**Protein Wnt-7b (WNT7B) in Homo sapiens**

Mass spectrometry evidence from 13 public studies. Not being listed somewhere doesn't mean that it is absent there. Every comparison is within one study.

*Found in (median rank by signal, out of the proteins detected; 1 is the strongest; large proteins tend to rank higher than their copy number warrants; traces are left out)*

  lens capsule — no. 270 of 680 (2 studies, 230 to 320)
  HPAC cells — no. 2400 of 6100 (1 study)
  cerebral organoids — no. 2900 of 6300 (2 studies, 2700 to 3100)
  luminal progenitor cells — no. 3100 of 5800 (1 study)
  nasal epithelium ALI culture (Homo sapiens with Severe acute respiratory syndrome coronavirus 2) — no. 2800 of 4300 (1 study)
  nasal epithelium ALI culture — no. 2900 of 4300 (1 study)
  iPSC-derived neuronal cells — no. 4000 of 7600 (1 study)
  brain organoids (Homo sapiens with Oropouche virus) — no. 3600 of 5200 (1 study)

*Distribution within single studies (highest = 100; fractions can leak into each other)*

  HPAC cells 100

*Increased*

  migrasomes purified from human 786-O renal carcinoma cells | ITM2B knockdown vs control | 1.5x (n=3)
  human Calu-3 lung adenocarcinoma cells | alpha variant SARS-CoV-2 (7 days) vs not infected | 1.4x (n=3)
  human cerebral organoids derived from stem cells | day 120 vs day 0 of differentiation | 2x (n=4)
  early-stage non-small cell lung cancer tumours | squamous cell carcinoma vs adenocarcinoma | 1.4x (n=32)

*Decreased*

  early-stage non-small cell lung cancer tumours | large cell carcinoma vs adenocarcinoma | 1.5x (n=22)
  early-stage non-small cell lung cancer tumours | large cell neuroendocrine carcinoma vs adenocarcinoma | 1.8x (n=10)

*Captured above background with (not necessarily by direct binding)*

  anti-HA pull-downs from human A549 cells constitutively expressing HA-tagged proteins | HA-calnexin pull-down vs HA tag alone, mock-infected | quantified only in CNX mock (n=4)